PRCP – Lysosomal Pro-X carboxypeptidase in Macaca mulatta

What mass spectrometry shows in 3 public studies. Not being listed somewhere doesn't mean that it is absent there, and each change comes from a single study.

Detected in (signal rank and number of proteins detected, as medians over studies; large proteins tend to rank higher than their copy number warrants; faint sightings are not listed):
• seminal plasma [#320 of 1600 (1 study)]
• spleen [#670 of 6400 (1 study)]
• cerebrospinal fluid [#390 of 750 (1 study)]
• thyroid gland [#1100 of 5000 (1 study)]
• adrenal gland [#1600 of 7100 (1 study)]
• skin of back [#1400 of 5300 (1 study)]
• thymus [#2200 of 6800 (1 study)]
• fallopian tube [#2600 of 6400 (1 study)]
• duodenum [#2800 of 5900 (1 study)]
• hippocampus [#3100 of 5800 (1 study)]
• superior temporal gyrus [#3300 of 6000 (1 study)]
• supramarginal gyrus [#3500 of 6200 (1 study)]